## Soluble cytosolic proteins of Saccharomyces cerevisiae spheroplast lysate (rows 1–162 of 2600)

After all organelle pellets had been removed by centrifugation up to 78,000 g, the remaining supernatant of lysed yeast spheroplasts was kept as the cytosol fraction. The cells were unstressed and grown in glucose medium.

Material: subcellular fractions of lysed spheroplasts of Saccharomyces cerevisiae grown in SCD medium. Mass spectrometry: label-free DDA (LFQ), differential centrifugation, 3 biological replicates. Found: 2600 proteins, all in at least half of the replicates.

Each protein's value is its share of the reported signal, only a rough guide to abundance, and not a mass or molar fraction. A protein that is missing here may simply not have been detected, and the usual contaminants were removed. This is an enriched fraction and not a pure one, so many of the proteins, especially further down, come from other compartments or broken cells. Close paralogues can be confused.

| gene | accession | protein | abundance (%) | usual location |
| --- | --- | --- | --- | --- |
| TDH3 | P00359 | Glyceraldehyde-3-phosphate dehydrogenase 3 | 3.9 | cytoplasm and mitochondrion |
| PDC1 | P06169 | Pyruvate decarboxylase isozyme 1 | 3.1 | cytoplasm and nucleus |
| ENO2 | P00925 | Enolase 2 | 2.4 | cytoplasm |
| TEF1 | P02994 | Elongation factor 1-alpha | 2.2 | cytoplasm and cytoskeleton |
| CDC19 | P00549 | Pyruvate kinase 1 | 1.9 |  |
| FBA1 | P14540 | Fructose-bisphosphate aldolase | 1.7 |  |
| ADH1 | P00330 | Alcohol dehydrogenase 1 | 1.6 | cytoplasm |
| RPS31 | P05759 | Ubiquitin-ribosomal protein eS31 fusion protein | 1.1 | cytoplasm and nucleus |
| RPL4A | P10664 | Large ribosomal subunit protein uL4A | 1.1 | cytoplasm and nucleus |
| PGK1 | P00560 | Phosphoglycerate kinase | 0.99 | cytoplasm and mitochondrion |
| SSB1 | P11484 | Ribosome-associated molecular chaperone SSB1 | 0.94 | cytoplasm |
| SSA2 | P10592 | Heat shock protein SSA2 | 0.85 | cytoplasm and secreted |
| RPS2 | P25443 | Small ribosomal subunit protein uS5 | 0.84 | cytoplasm and nucleus |
| RPS3 | P05750 | Small ribosomal subunit protein uS3 | 0.81 | cytoplasm |
| RPL13B | P40212 | Large ribosomal subunit protein eL13B | 0.74 | cytoplasm |
| GPM1 | P00950 | Phosphoglycerate mutase 1 | 0.72 | cytoplasm and mitochondrion |
| TPI1 | P00942 | Triosephosphate isomerase | 0.7 |  |
| RPS7A | P26786 | Small ribosomal subunit protein eS7A | 0.7 | cytoplasm and nucleus |
| RPS8B/RPS8A | P0CX40 | Small ribosomal subunit protein eS8B | 0.67 | cytoplasm |
| HYP2 | P23301 | Eukaryotic translation initiation factor 5A-1 | 0.67 | cytoplasm |
| TDH2 | P00358 | Glyceraldehyde-3-phosphate dehydrogenase 2 | 0.66 | cytoplasm |
| YEF3 | P16521 | Elongation factor 3A | 0.65 | cytoplasm and cytosol |
| RPS27B/RPS27A | P38711 | Small ribosomal subunit protein eS27B | 0.64 | cytoplasm |
| RPS16B/RPS16A | P0CX52 | Small ribosomal subunit protein uS9B | 0.61 | cytoplasm |
| RPL20B/RPL20A | P0CX24 | Large ribosomal subunit protein eL20B | 0.59 | cytoplasm |
| RPS18B/RPS18A | P0CX56 | Small ribosomal subunit protein uS13B | 0.58 | cytoplasm |
| SAH1 | P39954 | Adenosylhomocysteinase | 0.57 |  |
| RPL8B | P29453 | Large ribosomal subunit protein eL8B | 0.56 | cytoplasm |
| RPS0B | P46654 | Small ribosomal subunit protein uS2B | 0.56 | cytoplasm |
| TIF1 | P10081 | ATP-dependent RNA helicase eIF4A | 0.56 | cytoplasm |
| RPL17B | P46990 | Large ribosomal subunit protein uL22B | 0.55 | cytoplasm |
| RPL3 | P14126 | Large ribosomal subunit protein uL3 | 0.54 | cytoplasm |
| RPS1A | P33442 | Small ribosomal subunit protein eS1A | 0.53 | cytoplasm |
| RPS10A/RPS10B | Q08745 | Small ribosomal subunit protein eS10A | 0.53 | cytoplasm |
| RPS12 | P48589 | Small ribosomal subunit protein eS12 | 0.51 | cytoplasm |
| RPL1B/RPL1A | P0CX44 | Large ribosomal subunit protein uL1B | 0.51 | cytoplasm |
| RPS13 | P05756 | Small ribosomal subunit protein uS15 | 0.49 | cytoplasm |
| RPS6B/RPS6A | P0CX38 | Small ribosomal subunit protein eS6B | 0.48 | cytoplasm and nucleus |
| RPL31A | P0C2H8 | Large ribosomal subunit protein eL31A | 0.48 | cytoplasm |
| HSC82 | P15108 | ATP-dependent molecular chaperone HSC82 | 0.47 | cytoplasm and mitochondrion |
| RPS19B/RPS19A | P07281 | Small ribosomal subunit protein eS19B | 0.47 | cytoplasm |
| RPS14A | P06367 | Small ribosomal subunit protein uS11A | 0.47 | cytoplasm and nucleus |
| RPL26B | P53221 | Large ribosomal subunit protein uL24B | 0.46 | cytoplasm |
| RPS4B/RPS4A | P0CX36 | Small ribosomal subunit protein eS4B | 0.45 | cytoplasm |
| RPP0 | P05317 | Large ribosomal subunit protein uL10 | 0.45 | cytoplasm |
| RPS11B/RPS11A | P0CX48 | Small ribosomal subunit protein uS17B | 0.45 | cytoplasm |
| RPL27A/RPL27B | P0C2H6 | Large ribosomal subunit protein eL27A | 0.45 | cytoplasm |
| BMH1 | P29311 | Protein BMH1 | 0.45 |  |
| RPL9A | P05738 | Large ribosomal subunit protein uL6A | 0.44 | cytoplasm |
| RPS5 | P26783 | Small ribosomal subunit protein uS7 | 0.44 | cytoplasm |
| ASC1 | P38011 | Small ribosomal subunit protein RACK1 | 0.43 | cytoplasm |
| EFB1 | P32471 | Elongation factor 1-beta | 0.43 |  |
| RPL35B/RPL35A | P0CX85 | Large ribosomal subunit protein uL29B | 0.43 | cytoplasm |
| RPL7B | Q12213 | Large ribosomal subunit protein uL30B | 0.43 | cytoplasm |
| RPL5 | P26321 | Large ribosomal subunit protein uL18 | 0.43 | cytoplasm and nucleus |
| RPS20 | P38701 | Small ribosomal subunit protein uS10 | 0.42 | cytoplasm |
| RPL11A | P0C0W9 | Large ribosomal subunit protein uL5A | 0.42 | cytoplasm and nucleus |
| RPS17B/RPS17A | P14127 | Small ribosomal subunit protein eS17B | 0.42 | cytoplasm |
| RPS24B/RPS24A | P0CX32 | Small ribosomal subunit protein eS24B | 0.42 | cytoplasm |
| PGI1 | P12709 | Glucose-6-phosphate isomerase | 0.41 | cytoplasm and cytosol |
| AHP1 | P38013 | Peroxiredoxin AHP1 | 0.41 | cytoplasm |
| STM1 | P39015 | Suppressor protein STM1 | 0.41 | cytoplasm and nucleus |
| ACT1 | P60010 | Actin | 0.4 | cytoplasm and cytoskeleton |
| RPS25A/RPS25B | Q3E792 | Small ribosomal subunit protein eS25A | 0.4 | cytoplasm |
| RPL21A | Q02753 | Large ribosomal subunit protein eL21A | 0.4 | cytoplasm |
| RPL32 | P38061 | Large ribosomal subunit protein eL32 | 0.39 | cytoplasm |
| RPL15A | P05748 | Large ribosomal subunit protein eL15A | 0.39 | cytoplasm |
| RPL25 | P04456 | Large ribosomal subunit protein uL23 | 0.39 | cytoplasm |
| RPL6B | P05739 | Large ribosomal subunit protein eL6B | 0.39 | cytoplasm |
| RPS15 | Q01855 | Small ribosomal subunit protein uS19 | 0.39 | cytoplasm |
| EFT1 | P32324 | Elongation factor 2 | 0.39 | cytoplasm |
| RPS21B | Q3E754 | Small ribosomal subunit protein eS21B | 0.38 | cytoplasm |
| RPP2A | P05319 | Large ribosomal subunit protein P2A | 0.38 | cytoplasm |
| RPL2B/RPL2A | P0CX46 | Large ribosomal subunit protein uL2B | 0.38 | cytoplasm |
| RPL12B/RPL12A | P0CX54 | Large ribosomal subunit protein uL11B | 0.38 | cytoplasm |
| RPL18B/RPL18A | P0CX50 | Large ribosomal subunit protein eL18B | 0.36 | cytoplasm |
| RPS22B/RPS22A | Q3E7Y3 | Small ribosomal subunit protein uS8B | 0.36 | cytoplasm |
| REE1 | P40893 | Regulation of enolase protein 1 | 0.36 | cytoplasm |
| RPS26A | P39938 | Small ribosomal subunit protein eS26A | 0.35 | cytoplasm |
| TMA19 | P35691 | Translationally-controlled tumor protein homolog | 0.34 | cytoplasm and cytoskeleton |
| RPL28 | P02406 | Large ribosomal subunit protein uL15 | 0.34 | cytoplasm |
| RPL34A/RPL34B | P87262 | Large ribosomal subunit protein eL34A | 0.33 | cytoplasm |
| RPS23B/RPS23A | P0CX30 | Small ribosomal subunit protein uS12B | 0.33 | cytoplasm |
| RPL14B/RPL14A | P38754 | Large ribosomal subunit protein eL14B | 0.33 | cytoplasm |
| MET6 | P05694 | 5-methyltetrahydropteroyltriglutamate--homocysteine methyltransferase | 0.33 |  |
| RPS9B | P05755 | Small ribosomal subunit protein uS4B | 0.33 | cytoplasm and nucleus |
| HOM2 | P13663 | Aspartate-semialdehyde dehydrogenase | 0.32 | cytoplasm and cytosol |
| GPP1 | P41277 | Glycerol-1-phosphate phosphohydrolase 1 | 0.32 | cytoplasm and nucleus |
| CPR1 | P14832 | Peptidyl-prolyl cis-trans isomerase | 0.31 | cytoplasm and nucleus |
| PYK2 | P52489 | Pyruvate kinase 2 | 0.31 |  |
| RPP2B | P02400 | Large ribosomal subunit protein P2B | 0.31 | cytoplasm |
| RPP1A | P05318 | Large ribosomal subunit protein P1A | 0.3 | cytoplasm |
| RPL30 | P14120 | Large ribosomal subunit protein eL30 | 0.3 | cytoplasm |
| RPL19B/RPL19A | P0CX83 | Large ribosomal subunit protein eL19 | 0.29 | cytoplasm |
| TSA1 | P34760 | Peroxiredoxin TSA1 | 0.29 | cytoplasm |
| RPL22A | P05749 | Large ribosomal subunit protein eL22A | 0.29 | cytoplasm |
| EPL1 | P43572 | Enhancer of polycomb-like protein 1 | 0.29 | nucleus |
| TEF4 | P36008 | Elongation factor 1-gamma 2 | 0.28 | cytoplasm |
| HXK2 | P04807 | Hexokinase-2 | 0.28 |  |
| RPL10 | P41805 | Large ribosomal subunit protein uL16 | 0.28 | cytoplasm |
| RPL36B | O14455 | Large ribosomal subunit protein eL36B | 0.28 | cytoplasm |
| ADO1 | P47143 | Adenosine kinase | 0.27 |  |
| RPS1B | P23248 | Small ribosomal subunit protein eS1B | 0.27 | cytoplasm |
| SOD1 | P00445 | Superoxide dismutase [Cu-Zn] | 0.27 | cytoplasm and mitochondrion |
| ALD6 | P54115 | Magnesium-activated aldehyde dehydrogenase, cytosolic | 0.26 | cytoplasm |
| RPS28B | P0C0X0 | Small ribosomal subunit protein eS28B | 0.26 | cytoplasm |
| RPL42B/RPL42A | P0CX28 | Large ribosomal subunit protein eL42B | 0.26 | cytoplasm |
| RPL7A | P05737 | Large ribosomal subunit protein uL30A | 0.25 | cytoplasm |
| RPS30B/RPS30A | P0CX34 | Small ribosomal subunit protein eS30B | 0.25 | cytoplasm |
| RPL38 | P49167 | Large ribosomal subunit protein eL38 | 0.25 | cytoplasm |
| SUB2 | Q07478 | ATP-dependent RNA helicase SUB2 | 0.24 | nucleus |
| FAS1 | P07149 | Fatty acid synthase subunit beta | 0.24 |  |
| YHB1 | P39676 | Flavohemoprotein | 0.23 | cytoplasm |
| RPL33A | P05744 | Large ribosomal subunit protein eL33A | 0.23 | cytoplasm |
| PSA1 | P41940 | Mannose-1-phosphate guanyltransferase | 0.23 | cytoplasm |
| KRS1 | P15180 | Lysine--tRNA ligase, cytoplasmic | 0.22 | cytoplasm |
| RPP1B | P10622 | Large ribosomal subunit protein P1B | 0.22 | cytoplasm |
| RPL16B | P26785 | Large ribosomal subunit protein uL13B | 0.21 | cytoplasm |
| GUS1 | P46655 | Glutamate--tRNA ligase, cytoplasmic | 0.21 | cytoplasm and mitochondrion |
| SAM2 | P19358 | S-adenosylmethionine synthase 2 | 0.21 |  |
| RPL23B/RPL23A | P0CX42 | Large ribosomal subunit protein uL14B | 0.21 | cytoplasm |
| RPS29B | P41058 | Small ribosomal subunit protein uS14B | 0.21 | cytoplasm |
| EGD2 | P38879 | Nascent polypeptide-associated complex subunit alpha | 0.21 | cytoplasm and nucleus |
| ARG1 | P22768 | Argininosuccinate synthase | 0.2 | cytoplasm |
| FUR1 | P18562 | Uracil phosphoribosyltransferase | 0.2 |  |
| TKL1 | P23254 | Transketolase 1 | 0.2 |  |
| HOM6 | P31116 | Homoserine dehydrogenase | 0.2 |  |
| NCL1 | P38205 | Multisite-specific tRNA:(cytosine-C(5))-methyltransferase | 0.19 | nucleus and nucleolus |
| GSP1 | P32835 | GTP-binding nuclear protein GSP1/CNR1 | 0.19 | nucleus |
| SAM1 | P10659 | S-adenosylmethionine synthase 1 | 0.18 |  |
| EGD1 | Q02642 | Nascent polypeptide-associated complex subunit beta-1 | 0.18 | cytoplasm and nucleus |
| IPP1 | P00817 | Inorganic pyrophosphatase | 0.18 | cytoplasm |
| SSE1 | P32589 | Heat shock protein homolog SSE1 | 0.18 | cytoplasm |
| SEC53 | P07283 | Phosphomannomutase | 0.18 | cytoplasm |
| GDH1 | P07262 | NADP-specific glutamate dehydrogenase 1 | 0.17 |  |
| RPS7B | P48164 | Small ribosomal subunit protein eS7B | 0.17 | cytoplasm and nucleus |
| RPL4B | P49626 | Large ribosomal subunit protein uL4B | 0.16 | cytoplasm and nucleus |
| RPN6 | Q12377 | 26S proteasome regulatory subunit RPN6 | 0.16 |  |
| SSB2 | P40150 | Ribosome-associated molecular chaperone SSB2 | 0.15 | cytoplasm |
| CDS1 | P38221 | Phosphatidate cytidylyltransferase | 0.15 | endoplasmic reticulum and cytoplasmic vesicle |
| RPL16A | P26784 | Large ribosomal subunit protein uL13A | 0.15 | cytoplasm |
| RPL33B | P41056 | Large ribosomal subunit protein eL33B | 0.15 | cytoplasm |
| RPL6A | Q02326 | Large ribosomal subunit protein eL6A | 0.15 | cytoplasm |
| FAS2 | P19097 | Fatty acid synthase subunit alpha | 0.15 |  |
| VMA1 | P17255 | V-type proton ATPase catalytic subunit A | 0.14 | vacuole |
| NTF2 | P33331 | Nuclear transport factor 2 | 0.14 | cytoplasm |
| TRX1 | P22217 | Thioredoxin-1 | 0.14 | nucleus and cytoplasm |
| ACC1 | Q00955 | Acetyl-CoA carboxylase | 0.14 | cytoplasm and endoplasmic reticulum |
| OLA1 | P38219 | Obg-like ATPase 1 | 0.14 | cytoplasm |
| ENO1 | P00924 | Enolase 1 | 0.14 | cytoplasm |
| SES1 | P07284 | Serine--tRNA ligase, cytoplasmic | 0.14 | cytoplasm and cytosol |
| ERG13 | P54839 | Hydroxymethylglutaryl-CoA synthase | 0.14 |  |
| TAL1 | P15019 | Transaldolase | 0.14 |  |
| GND1 | P38720 | 6-phosphogluconate dehydrogenase, decarboxylating 1 | 0.13 | cytoplasm |
| RPS29A | P41057 | Small ribosomal subunit protein uS14A | 0.13 | cytoplasm |
| CYS4 | P32582 | Cystathionine beta-synthase | 0.13 |  |
| RPL43B/RPL43A | P0CX26 | Large ribosomal subunit protein eL43B | 0.13 | cytoplasm |
| RPS0A | P32905 | Small ribosomal subunit protein uS2A | 0.13 | cytoplasm |
| ARO4 | P32449 | Phospho-2-dehydro-3-deoxyheptonate aldolase, tyrosine-inhibited | 0.13 |  |
| RPL24B | P24000 | Large ribosomal subunit protein eL24B | 0.13 | cytoplasm |
| VMA2 | P16140 | V-type proton ATPase subunit B | 0.13 | vacuole |
| SSA1 | P10591 | Heat shock protein SSA1 | 0.13 | cytoplasm and secreted |

Glycolytic and fermentative enzymes lead (TDH3, PDC1, ENO2, CDC19, FBA1, PGK1, GPM1, TPI1), joined by soluble chaperones (SSA2, HSC82), 14-3-3 protein BMH1, SAH1 and translation factors. Ribosomal proteins remain well represented, so some ribosomes or subunits stay in the supernatant after the final spin.